Apolipoprotein M (APOM) in Equus caballus

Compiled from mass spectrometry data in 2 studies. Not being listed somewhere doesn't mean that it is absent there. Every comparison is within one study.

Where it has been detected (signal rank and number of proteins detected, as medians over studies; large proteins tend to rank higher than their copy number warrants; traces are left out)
- synovial fluid: rank 380 of 670 (1 study)
- deep digital flexor tendon: rank 2300 of 3900 (1 study)
- common digital extensor tendon: rank 2400 of 3800 (1 study)
- superficial digital flexor tendon: rank 2600 of 4600 (1 study)